# NCU05076 (Uncharacterized protein) in Neurospora crassa

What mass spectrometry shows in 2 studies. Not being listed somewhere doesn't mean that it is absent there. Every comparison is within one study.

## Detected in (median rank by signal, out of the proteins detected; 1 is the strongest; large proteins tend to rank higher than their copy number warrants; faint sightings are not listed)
• conidia [no. 1800 of 3600 (1 study)]
• mycelium [no. 1900 of 3600 (1 study)]
• cultured cells [no. 1800 of 2800 (1 study)]